## Protein abundance in wild-type Streptomyces coelicolor colonies grown on SFM agar (rows 1–513 of 2055)

Wild-type Streptomyces coelicolor was spotted from spores onto soya flour–mannitol agar covered with cellophane and grown for five days at 30 °C. Whole colonies were scraped off and lysed, and their total protein was digested and measured by label-free data-independent mass spectrometry. At this age a Streptomyces colony is a mixture of substrate mycelium, aerial hyphae and spores.

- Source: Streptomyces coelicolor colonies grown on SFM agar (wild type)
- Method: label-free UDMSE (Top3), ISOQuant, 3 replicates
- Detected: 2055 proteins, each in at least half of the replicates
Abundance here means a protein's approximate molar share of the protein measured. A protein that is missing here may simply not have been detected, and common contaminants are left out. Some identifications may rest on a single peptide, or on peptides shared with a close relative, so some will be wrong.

SCO5249 (Nucleotide-binding protein): 1.1%; tuf1 (Elongation factor Tu-1): 0.99%; groEL2 (Chaperonin GroEL 2): 0.93%; SCO5113: 0.78%; SCO2008 (Branched chain amino acid binding protein): 0.78%; SCO2210: 0.75%; hup1 (DNA-binding protein HU 1): 0.74%; groES (Co-chaperonin GroES): 0.66%; nuoB1 (NADH-quinone oxidoreductase subunit B 1): 0.63%; SCO5477 (Oligopeptide-binding lipoprotein): 0.63%; groEL1 (Chaperonin GroEL 1): 0.62%; glnA (Glutamine synthetase): 0.62%; SCO4199 (Heparin-binding hemagglutinin): 0.61%; SCO4142: 0.61%; gap (Glyceraldehyde-3-phosphate dehydrogenase): 0.6%; SCO0379: 0.52%; SCO2822 (Decarboxylase): 0.52%; clpP1 (ATP-dependent Clp protease proteolytic subunit 1): 0.49%; rpoA (DNA-directed RNA polymerase subunit alpha): 0.49%; SCO3290 (CD-NTase-associated protein 12/Pycsar effector protein TIR domain-containing protein): 0.47%; SCO6531 (ATP/GTP binding protein): 0.46%; SCO5583 (Ammonium transporter): 0.45%; atpD (ATP synthase subunit beta): 0.45%; SCO2368 (TerD domain-containing protein): 0.45%; atpA (ATP synthase subunit alpha): 0.44%; tal2 (Transaldolase 2): 0.44%; SCO4505: 0.43%; SCO3289 (Large membrane protein): 0.43%.
rpsE (Small ribosomal subunit protein uS5): 0.43%; dnaK (Chaperone protein DnaK): 0.43%; SCO7657 (Secreted protein): 0.42%; sihF (Integration host factor): 0.42%; fusA (Elongation factor G 1): 0.41%; rpsB (Small ribosomal subunit protein uS2): 0.4%; tsf (Elongation factor Ts): 0.39%; SCO1935: 0.38%; SCO4277 (Tellurium resistance protein): 0.37%; SCO4809: 0.35%; rplF (Large ribosomal subunit protein uL6): 0.35%; SCO1998: 0.35%; SCO2529 (Neutral metalloproteinase): 0.34%; rpoB (DNA-directed RNA polymerase subunit beta): 0.33%; sucC1 (Succinate--CoA ligase [ADP-forming] subunit beta 1): 0.33%; mdh (Malate dehydrogenase): 0.33%; SCO4645: 0.33%; pnp (Polyribonucleotide nucleotidyltransferase): 0.32%; rspG (Small ribosomal subunit protein uS7): 0.31%; SCO2180: 0.31%; rpsC (Small ribosomal subunit protein uS3): 0.31%; scoF (Cold shock protein ScoF): 0.31%; SCO0494 (Iron-siderophore binding lipoprotein): 0.3%; SCO2753 (LacI-family transcriptional regulator): 0.29%; rsbV (Anti-sigma-B factor antagonist): 0.29%; rplS (Large ribosomal subunit protein bL19): 0.29%; SCO6375 (Secreted protein): 0.29%; rpoC (DNA-directed RNA polymerase subunit beta'): 0.28%.
SCO5515: 0.28%; rplN (Large ribosomal subunit protein uL14): 0.27%; SCO2736: 0.27%; ilvC1 (Ketol-acid reductoisomerase (NADP(+)) 1): 0.27%; rplD (Large ribosomal subunit protein uL4): 0.27%; rplR (Large ribosomal subunit protein uL18): 0.27%; SCO7453 (Secreted protein): 0.26%; SCO5776: 0.26%; SCO3373 (Clp-family ATP-binding protease): 0.25%; eno1 (Enolase 1): 0.25%; SCO2181: 0.25%; SCO3288 (Integral membrane protein): 0.25%; rpsM (Small ribosomal subunit protein uS13): 0.25%; rplE (Large ribosomal subunit protein uL5): 0.25%; SCO6650 (6-carboxy-5,6,7,8-tetrahydropterin synthase): 0.24%; SCO1860 (Secreted protein): 0.24%; SCO5077: 0.24%; SCO6482 (SRPBCC family protein): 0.23%; SCO0591 (Lysozyme): 0.23%; sodN (Superoxide dismutase [Ni]): 0.23%; rpsF (Small ribosomal subunit protein bS6): 0.23%; SCO3328 (Helix-turn-helix domain-containing protein): 0.23%; rplA (Large ribosomal subunit protein uL1): 0.23%; SCO4366: 0.23%; SCO1968 (Secreted hydrolase): 0.23%; SCO2663 (Secreted protein): 0.23%; SCO1081 (Electron transfer flavoprotein, alpha subunit): 0.23%; atpF (ATP synthase subunit b): 0.22%.
atpH (ATP synthase subunit delta): 0.22%; SCO7510: 0.22%; rplI (Large ribosomal subunit protein bL9): 0.22%; SCO7000: 0.22%; pup (Prokaryotic ubiquitin-like protein Pup): 0.22%; rpsO (Small ribosomal subunit protein uS15): 0.22%; pafA (Pup--protein ligase): 0.22%; rplP (Large ribosomal subunit protein uL16): 0.22%; ahcY (Adenosylhomocysteinase): 0.22%; SCO5999: 0.21%; SCO3375 (Lsr2-like protein): 0.21%; fba (Fructose-bisphosphate aldolase): 0.21%; SCO0932 (Integral membrane protein): 0.21%; rplB (Large ribosomal subunit protein uL2): 0.21%; hup2 (DNA-binding protein HU 2): 0.21%; SCO6972: 0.21%; infB (Translation initiation factor IF-2): 0.21%; atpE (ATP synthase subunit c): 0.21%; rplC (Large ribosomal subunit protein uL3): 0.21%; rplJ (Large ribosomal subunit protein uL10): 0.21%; rplM (Large ribosomal subunit protein uL13): 0.2%; SCO2238: 0.2%; rpmA (Large ribosomal subunit protein bL27): 0.2%; SCO5444: 0.2%; SCO1839 (Transcriptional regulator): 0.2%; infC (Translation initiation factor IF-3): 0.2%; SCO0705 (SAM-dependent methyltransferase): 0.19%; SCO3862 (Membrane protein): 0.19%.
arc (Proteasome-associated ATPase): 0.19%; SCO4228 (Phosphate-specific transport system accessory protein PhoU): 0.19%; SCO3615: 0.18%; frr (Ribosome-recycling factor): 0.18%; glnA2 (Gamma-glutamylpolyamine synthetase GlnA2): 0.18%; msiK (Diacetylchitobiose uptake system ATP-binding protein MsiK): 0.18%; SCO1766 (Glycohydrolase): 0.18%; SCO4856: 0.18%; katG (Catalase-peroxidase): 0.18%; rplO (Large ribosomal subunit protein uL15): 0.18%; SCO4677 (Regulatory protein): 0.18%; SCO5074 (Dehydratase): 0.18%; SCO6198 (Secreted protein): 0.18%; SCO1814: 0.18%; pgk (Phosphoglycerate kinase): 0.17%; prcB (Proteasome subunit beta): 0.17%; SCO5357: 0.17%; SCO5465 (Pyrroline-5-carboxylate reductase catalytic N-terminal domain-containing protein): 0.17%; rpsJ (Small ribosomal subunit protein uS10): 0.17%; rplQ (Large ribosomal subunit protein bL17): 0.17%; dnaN (Beta sliding clamp): 0.17%; rpsI (Small ribosomal subunit protein uS9): 0.16%; SCO5838 (Protease): 0.16%; tig (Trigger factor): 0.16%; SCO1901 (2-deoxy-scyllo-inosamine dehydrogenase): 0.16%; clpP2 (ATP-dependent Clp protease proteolytic subunit 2): 0.16%; SCO5584: 0.16%; SCO5144 (Acyl CoA isomerase): 0.16%.
glyQS (Glycine--tRNA ligase): 0.16%; SCO5399 (Probable acetyl-CoA acetyltransferase): 0.16%; SCO2611: 0.16%; SCO3857 (Regulatory protein): 0.16%; tpiA (Triosephosphate isomerase): 0.16%; SCO0608 (Regulatory protein): 0.16%; SCO5396 (Cellulose-binding protein): 0.16%; SCO5834 (Membrane protein): 0.16%; SCO5459 (enoyl-CoA hydratase): 0.15%; efp (Elongation factor P): 0.15%; SCO5281 (Multifunctional 2-oxoglutarate metabolism enzyme): 0.15%; rpmC (Large ribosomal subunit protein uL29): 0.15%; rplV (Large ribosomal subunit protein uL22): 0.15%; prcA (Proteasome subunit alpha): 0.15%; SCO4266: 0.14%; SCO4704: 0.14%; infA (Translation initiation factor IF-1): 0.14%; SCO2140 (Transcriptional regulator): 0.14%; SCO5466 (Hydrolase): 0.14%; SCO2643: 0.14%; SCO0582 (Transcriptional regulator): 0.14%; SCO1898 (Substrate binding protein): 0.14%; SCO5423: 0.14%; SCO5116: 0.14%; SCO4881 (Polysaccharide biosynthesis related protein): 0.13%; SCO2021 (DUF541 domain-containing protein): 0.13%; rpsD (Small ribosomal subunit protein uS4): 0.13%; SCO1796 (Secreted protein): 0.13%.
serS (Serine--tRNA ligase): 0.13%; SCO2582 (Peptidase M48 domain-containing protein): 0.13%; SCO1965 (Export associated protein): 0.13%; SCO7699 (Nucleotide-binding protein): 0.13%; SCO3404: 0.13%; actII-3 (Putative membrane protein ActII-3): 0.13%; tri1 (Tricorn protease homolog 1): 0.13%; SCO2792: 0.13%; dapD (2,3,4,5-tetrahydropyridine-2,6-dicarboxylate N-succinyltransferase): 0.13%; nuoG (NADH-quinone oxidoreductase subunit G): 0.12%; SCO3084: 0.12%; SCO4771 (Inosine-5'-monophosphate dehydrogenase): 0.12%; SCO1630: 0.12%; lexA (LexA repressor): 0.12%; glpK2 (Glycerol kinase 2): 0.12%; gatA (Glutamyl-tRNA(Gln) amidotransferase subunit A): 0.12%; SCO2761 (Secreted tripeptidyl aminopeptidase): 0.12%; rplY (Large ribosomal subunit protein bL25): 0.12%; SCO6551 (Oxidoreductase): 0.12%; SCO5111: 0.12%; pepA (Probable cytosol aminopeptidase): 0.12%; SCO4091 (DNA-binding protein): 0.12%; SCO5115: 0.12%; SCO4884 (Lipoprotein): 0.12%; SCO4164: 0.12%; SCO4770: 0.12%; pstB (Phosphate import ATP-binding protein PstB): 0.11%; nusG (Transcription termination/antitermination protein NusG): 0.11%.
SCO3571 (CRP-like cAMP-activated global transcriptional regulator): 0.11%; SCO5533 (Lipid/polyisoprenoid-binding YceI-like domain-containing protein): 0.11%; rplX (Large ribosomal subunit protein uL24): 0.11%; glpK1 (Glycerol kinase 1): 0.11%; SCO4614 (Nucleotide-binding protein SCO4614): 0.11%; SCO4920 (DeoR-family transcriptional regulator): 0.11%; rpsH (Small ribosomal subunit protein uS8): 0.11%; SCO5837 (Zinc protease): 0.11%; SCO1384 (FHA domain-containing protein): 0.11%; SCO5716 (Peptide transport system secreted peptide binding protein): 0.11%; SCO1511 (DUF349 domain-containing protein): 0.11%; SCO4885 (Lipoprotein): 0.11%; rplU (Large ribosomal subunit protein bL21): 0.11%; atpG (ATP synthase gamma chain): 0.11%; SCO4352 (Oxidoreductase): 0.11%; SCO5806 (TerD domain-containing protein): 0.11%; SCO2045 (Mycothiol-dependent maleylpyruvate isomerase metal-binding domain-containing protein): 0.11%; SCO4921: 0.11%; folD (Bifunctional protein FolD): 0.11%; SCO1908 (Large secreted protein): 0.11%; SCO0975: 0.11%; gyrA (DNA gyrase subunit A): 0.11%; SCO3058 (Dipeptidase): 0.11%; rplL (Large ribosomal subunit protein bL12): 0.11%; SCO0919 (PRC and DUF2382 domain-containing protein): 0.11%; tap (Tripeptidyl aminopeptidase): 0.1%; SCO2677: 0.1%; SCO4043 (Type II toxin-antitoxin system VapB family antitoxin): 0.1%.
SCO1793 (Secreted protein): 0.1%; SCO1082 (Electron transfer flavoprotein subunit beta): 0.1%; SCO4239 (Small membrane protein): 0.1%; SCO4399 (Transcriptional regulator): 0.1%; aspS (Aspartate--tRNA ligase): 0.1%; SCO1909 (ABM domain-containing protein): 0.099%; atpC (ATP synthase epsilon chain): 0.099%; SCO4947: 0.098%; SCO3196 (Fructose-specific permease): 0.097%; cyc2 (Germacradienol/geosmin synthase): 0.097%; ndk (Nucleoside diphosphate kinase): 0.097%; proS (Proline--tRNA ligase): 0.097%; SCO2627 (Ribose-5-phosphate isomerase B): 0.097%; SCO0465 (Non-heme chloroperoxidase (Chloride peroxidase)): 0.096%; SCO3561 (Secreted protein): 0.096%; SCO7647 (Calcium binding protein): 0.095%; SCO5176 (Reductase): 0.095%; SCO5114: 0.095%; rph (Ribonuclease PH): 0.094%; ctaD1 (Probable cytochrome c oxidase subunit 1-alpha): 0.094%; gpmA (2,3-bisphosphoglycerate-dependent phosphoglycerate mutase): 0.094%; SCO2275 (Lipoprotein): 0.094%; SCO7590: 0.092%; SCO1489: 0.092%; SCO5605 (Uncharacterized protein): 0.091%; SCO5646 (Solute binding lipoprotein): 0.091%; secA (Protein translocase subunit SecA): 0.091%; SCO5749 (Two-component regulator): 0.091%.
SCO2530 (Metalloprotease): 0.091%; SCO7443: 0.09%; rpsQ (Small ribosomal subunit protein uS17): 0.089%; SCO2524 (Uncharacterized protein): 0.089%; SCO3059: 0.089%; SCO4934 (Lipoprotein): 0.088%; SCO2920 (Secreted protease): 0.088%; SCO3845 (Serine/threonine protein phosphatase PstP): 0.088%; SCO5586: 0.088%; SCO2591 (Secreted protein): 0.087%; ppc (Phosphoenolpyruvate carboxylase): 0.087%; SCO2958 (Transcriptional regulator): 0.087%; SCO3407 (Zinc-dependent metalloprotease): 0.086%; gatB (Aspartyl/glutamyl-tRNA(Asn/Gln) amidotransferase subunit B): 0.086%; khpA (RNA-binding protein KhpA): 0.086%; SCO3009: 0.085%; SCO2473 (Nitrate reductase): 0.085%; SCO2520 (Membrane protein): 0.085%; SCO5178 (Probable adenylyltransferase/sulfurtransferase MoeZ): 0.085%; SCO2035 (Membrane protein): 0.084%; SCO3903 (Alanine racemase N-terminal domain-containing protein): 0.084%; SCO7073 (phosphoenolpyruvate--glycerone phosphotransferase): 0.084%; SCO3008 (Two-component system response regulator): 0.083%; SCO5243: 0.083%; SCO0395 (Epimerase/dehydratase): 0.083%; SCO2367 (TerD domain-containing protein): 0.083%; SCO5777: 0.082%; SCO0682 (Uncharacterized protein): 0.082%.
SCO1626 (Cytochrome P450): 0.082%; SCO2599 (Ribonuclease E): 0.082%; SCO5260: 0.081%; hrdB (RNA polymerase principal sigma factor HrdB): 0.081%; rplK (Large ribosomal subunit protein uL11): 0.081%; afsQ1 (Transcriptional regulatory protein AfsQ1): 0.08%; purD (Phosphoribosylamine--glycine ligase): 0.08%; SCO4675 (Rpn family recombination-promoting nuclease/putative transposase): 0.08%; pat (Aromatic amino acid aminotransferase): 0.08%; SCO3767 (Co-chaperone DjlA N-terminal domain-containing protein): 0.08%; SCO0666: 0.079%; SCO0525 (SAM-dependent methyltransferase): 0.079%; trpC1 (Indole-3-glycerol phosphate synthase 1): 0.079%; bfr (Bacterioferritin): 0.079%; menG (Demethylmenaquinone methyltransferase): 0.078%; SCO2077 (Cell wall synthesis protein Wag31): 0.078%; SCO4055 (Alcohol dehydrogenase): 0.078%; aroC (Chorismate synthase): 0.078%; metK (S-adenosylmethionine synthase): 0.077%; SCO4087: 0.077%; SCO0641: 0.077%; SCO1388 (Mannose-1-phosphate guanyltransferase): 0.076%; SCO5117 (Peptide transport system secreted peptide-binding protein): 0.076%; SCO1174 (Probable aldehyde dehydrogenase): 0.076%; SCO7324 (Regulatory protein): 0.075%; metG (Methionine--tRNA ligase): 0.075%; argS (Arginine--tRNA ligase): 0.074%; SCO3748: 0.074%.
SCO2012 (Branched chain amino acid transport ATP-binding protein): 0.074%; SCO4509 (WXG100 family type VII secretion target): 0.074%; alaS (Alanine--tRNA ligase): 0.074%; chdC (Coproheme decarboxylase): 0.074%; SCO3780 (Sugar hydrolase): 0.074%; SCO3484 (Secreted sugar-binding protein): 0.074%; aroH (Phospho-2-dehydro-3-deoxyheptonate aldolase): 0.074%; SCO6476 (Adenylosuccinate lyase): 0.074%; SCO1529 (Membrane protein): 0.073%; SCO1922 (ABC transporter ATP-binding subunit): 0.073%; SCO2726: 0.073%; rpsS (Small ribosomal subunit protein uS19): 0.073%; SCO5079: 0.073%; SCO5275 (ATP/GTP binding protein): 0.072%; pyrH (Uridylate kinase): 0.072%; SCO1611 (Dehydrogenase): 0.072%; SCO5244: 0.072%; SCO4637 (MaoC-like domain-containing protein): 0.072%; valS (Valine--tRNA ligase): 0.072%; SCO6979 (Probable solute-binding lipoprotein): 0.071%; SCO5580: 0.071%; ctaC (Probable cytochrome c oxidase subunit 2): 0.071%; hisG (ATP phosphoribosyltransferase): 0.071%; pgi1 (Glucose-6-phosphate isomerase 1): 0.071%; lysS (Lysine--tRNA ligase): 0.07%; SCO7191 (Secreted protein): 0.07%; adk (Adenylate kinase): 0.07%; SCO3790 (PhoX family protein): 0.07%.
SCO5204 (UPF0182 protein SCO5204): 0.069%; purH (Bifunctional purine biosynthesis protein PurH): 0.069%; SCO2999 (Uncharacterized protein): 0.069%; SCO1993 (Methyltransferase domain-containing protein): 0.069%; SCO6730 (Racemase): 0.068%; rpsP (Small ribosomal subunit protein bS16): 0.068%; SCO6341 (Exonuclease): 0.068%; SCO4590 (Glyoxalase-like domain-containing protein): 0.068%; SCO5038: 0.067%; ssb2 (Single-stranded DNA-binding protein 2): 0.067%; SCO6732 (Fatty acid oxidative multifunctional enzyme): 0.067%; SCO5869 (DUF3710 domain-containing protein): 0.067%; tatA (Sec-independent protein translocase protein TatA): 0.067%; rplT (Large ribosomal subunit protein bL20): 0.067%; SCO1937: 0.066%; rpsK (Small ribosomal subunit protein uS11): 0.066%; SCO2770: 0.066%; SCO2447 (Trypsin-co-occurring domain-containing protein): 0.066%; SCO5199 (Zinc-dependent metalloprotease): 0.066%; SCO3486 (3,6-anhydro-alpha-L-galactose dehydrogenase): 0.065%; SCO2780 (Secreted protein): 0.065%; qcrA (Cytochrome bc1 complex Rieske iron-sulfur subunit): 0.065%; SCO4837: 0.065%; SCO6517 (UvrABC system protein A): 0.065%; SCO6753 (Nucleotide sugar-1-phosphate transferase): 0.064%; SCO1088 (Oxidoreductase): 0.064%; SCO5995 (Secreted protein): 0.064%; SCO3498 (Secreted protein): 0.064%.
SCO5262 (Dehydrogenase): 0.064%; SCO0804 (PIG-L family deacetylase): 0.064%; SCO5167 (Ferritin-like domain-containing protein): 0.064%; SCO4774 (glycerol-3-phosphate dehydrogenase): 0.064%; SCO5292: 0.064%; pheT (Phenylalanine--tRNA ligase beta subunit): 0.063%; SCO6435 (Cupin type-2 domain-containing protein): 0.063%; SCO1356 (Cytochrome bc1 complex Rieske iron-sulfur subunit): 0.063%; SCO3659 (YbjN domain-containing protein): 0.063%; SCO3899 (Myo-inositol-1-phosphate synthase GAPDH-like domain-containing protein): 0.063%; SCO2900 (Membrane protein): 0.063%; thrS (Threonine--tRNA ligase): 0.063%; SCO5419: 0.063%; SCO2370 (DUF3052 domain-containing protein): 0.062%; pepPI (Xaa-Pro aminopeptidase 1): 0.062%; SCO6663: 0.062%; SCO1048 (Secreted protein): 0.061%; SCO4858 (Succinate dehydrogenase membrane subunit): 0.061%; purA (Adenylosuccinate synthetase): 0.061%; SCO1794 (UPF0098 protein SCO1794): 0.061%; SCO1639 (peptidylprolyl isomerase): 0.061%; ftsZ (Cell division protein FtsZ): 0.061%; SCO4026 (ATP binding protein): 0.061%; hmgA (Homogentisate 1,2-dioxygenase): 0.061%; SCO6108: 0.061%; SCO6638 (GmrSD restriction endonucleases N-terminal domain-containing protein): 0.06%; glnA4 (Gamma-glutamylethanolamide synthetase GlnA4): 0.06%; clpB (Chaperone protein ClpB): 0.06%.
SCO5261 (Malate oxidoreductase): 0.06%; SCO4493 (AsnC-family transcriptional regulator): 0.06%; SCO1590 (Secreted protein): 0.06%; SCO5270 (AAA+ ATPase domain-containing protein): 0.06%; SCO1957 (Fructokinase): 0.06%; SCO0638 (Lipoprotein): 0.059%; nuoL (NADH-quinone oxidoreductase subunit L): 0.059%; SCO4857 (Succinate dehydrogenase membrane subunit): 0.059%; SCO3647 (DUF3151 domain-containing protein): 0.059%; SCO7356 (Oxidoreductase): 0.059%; SCO1113 (Glycosyl hydrolase): 0.059%; SCO4580 (fumarylacetoacetase): 0.059%; SCO0906 (Pyridoxamine 5'-phosphate oxidase N-terminal domain-containing protein): 0.058%; acsA (Acetyl-coenzyme A synthetase): 0.058%; SCO3951 (Luciferase-like domain-containing protein): 0.058%; SCO5047 (Fructose-1,6-bisphosphatase): 0.058%; SCO1647 (Proteasome accessory factor PafA2): 0.058%; SCO5075: 0.058%; SCO5745: 0.058%; SCO5385 (3-hydroxybutyryl-coA dehydrogenase): 0.058%; SCO4231 (Lipoprotein): 0.057%; SCO2640: 0.057%; SCO2951 (Malate oxidoreductase): 0.057%; SCO2371: 0.057%; SCO4128 (Membrane protein): 0.057%; SCO5315 (Putative polyketide cyclase): 0.057%; xylA (Xylose isomerase): 0.056%; SCO1629: 0.056%.
trxB (Thioredoxin reductase): 0.056%; SCO3800 (Broad-specificity linear acyl-CoA dehydrogenase FadE5): 0.056%; SCO4165 (DUF1416 domain-containing protein): 0.056%; SCO1390 (PTS system sugar phosphotransferase component IIA): 0.056%; SCO3859 (DNA-binding protein): 0.056%; SCO5028 (Protein PhoH2): 0.056%; gltX (Glutamate--tRNA ligase): 0.055%; SCO0596: 0.055%; SCO2011 (Branched chain amino acid transport ATP-binding protein): 0.055%; SCO4295: 0.055%; SCO3808 (Maleylpyruvate isomerase family mycothiol-dependent enzyme): 0.055%; ngcE (Diacetylchitobiose binding protein NgcE): 0.055%; SCO5293 (Oxygenase subunit): 0.055%; SCO1548 (Transcription factor zinc-finger domain-containing protein): 0.054%; SCO3101 (Lipoprotein): 0.054%; SCO2129 (Coenzyme Q-binding protein COQ10 START domain-containing protein): 0.054%; SCO1296 (DUF885 domain-containing protein): 0.054%; rpmE (Large ribosomal subunit protein bL31): 0.054%; ispG2 (4-hydroxy-3-methylbut-2-en-1-yl diphosphate synthase (flavodoxin) 2): 0.054%; SCO4636 (UPF0336 protein SCO4636): 0.054%; SCO7057 (Esterase): 0.054%; pyrG (CTP synthase): 0.054%; SCO6282 (3-oxoacyl-[acyl-carrier protein] reductase): 0.054%; SCO2386 (PucR family transcriptional regulator): 0.054%; SCO3485 (LacI-family transcriptional regulator): 0.054%; SCO0741 (Oxidoreductase): 0.053%; SCO5461 (Guanine-specific ADP-ribosyl transferase): 0.053%; SCO3079 (Thiolase): 0.053%.
SCO1156 (Pyridoxamine 5'-phosphate oxidase N-terminal domain-containing protein): 0.053%; SCO5248 (N-acetylmuramoyl-L-alanine amidase domain-containing protein): 0.053%; SCO0884 (Probable oxidoreductase): 0.053%; SCO6960 (DUF4916 domain-containing protein): 0.053%; SCO3950 (Hydrolase): 0.053%; SCO2902 (dITP/XTP pyrophosphatase): 0.053%; rpsL (Small ribosomal subunit protein uS12): 0.052%; SCO3307 (SAM-dependent methyltransferase): 0.052%; SCO2123 (Esterase/lipase): 0.052%; SCO3063 (Two-component system reponse regulator): 0.052%; gyrB (DNA gyrase subunit B): 0.052%; dapA2 (4-hydroxy-tetrahydrodipicolinate synthase 2): 0.052%; SCO7252 (Regulatory protein): 0.052%; SCO2635 (Aminopeptidase N): 0.051%; SCO1254: 0.051%; SCO4339 (Reductase): 0.051%; SCO4179 (Ferric nitrobindin-like protein): 0.051%; SCO4325: 0.051%; SCO6749 (Histidine kinase/HSP90-like ATPase domain-containing protein): 0.051%; SCO3835 (Dehydrogenase): 0.051%; SCO2300 (C4-type zinc ribbon domain-containing protein): 0.05%; upp (Uracil phosphoribosyltransferase): 0.05%; htpG (Chaperone protein HtpG): 0.05%; SCO1050 (DNA protection protein): 0.05%; SCO7701 (Geranyl diphosphate 2-C-methyltransferase): 0.05%; SCO2795 (Sugar binding secreted protein): 0.05%; nuoD2 (NADH-quinone oxidoreductase subunit D 2): 0.05%; nuoC (NADH-quinone oxidoreductase subunit C): 0.05%.
SCO7654 (Oxidoreductase): 0.05%; SCO2231: 0.05%; SCO1824: 0.05%; SCO7072 (DhaL domain-containing protein): 0.049%; thiE (Thiamine-phosphate synthase): 0.049%; SCO3974 (DUF5926 domain-containing protein): 0.049%; SCO3198 (Lactose phosphotransferase system repressor): 0.049%; gvpA2 (Gas vesicle protein A2): 0.049%; glnD (Bifunctional uridylyltransferase/uridylyl-removing enzyme): 0.049%; SCO4895 (ECF sigma factor): 0.049%; SCO6009 (Solute-binding protein): 0.049%; SCO2339 (FHA domain-containing protein): 0.049%; SCO5400 (Transport system kinase): 0.049%; SCO5693 (Probable acyl-CoA dehydrogenase FadE10): 0.049%; sapA (Spore-associated protein A): 0.049%; SCO0683 (Roadblock/LAMTOR2 domain-containing protein): 0.048%; aroA1 (3-phosphoshikimate 1-carboxyvinyltransferase 1): 0.048%; SCO4198 (DNA-binding protein): 0.048%; SCO4480 (TetR-family transcriptional regulatory protein): 0.048%; SCO4958: 0.048%; SCO3013 (DNA-binding response regulator MtrA): 0.048%; SCO0592 (FAD-binding PCMH-type domain-containing protein): 0.048%; SCO5169 (ATP-binding protein): 0.048%; SCO5775: 0.048%; allB (Allantoinase): 0.047%; SCO4313 (Regulatory protein): 0.047%; SCO2469 (DnaG gene and flanking genes): 0.047%; SCO5061: 0.047%.
SCO1836: 0.047%; SCO5836 (DNA topoisomerase (ATP-hydrolyzing)): 0.047%; SCO3420 (Aldehyde dehydrogenase): 0.047%; SCO2003: 0.047%; SCO5704: 0.047%; SCO1903 (Transport associated protein): 0.047%; SCO2988: 0.047%; SCO4411 (Calcium binding protein): 0.047%; SCO5367: 0.046%.

Translation and folding machinery dominates the top of the list, with elongation factors Tu, G and Ts, GroEL1, GroEL2 and GroES, DnaK and ribosomal proteins, alongside the nucleoid protein HU and glycolytic GAPDH. Several abundant proteins are secreted or surface-bound, such as an oligopeptide-binding lipoprotein, a neutral metalloproteinase and the secreted protein SCO7657. These reflect growth on a rich solid medium.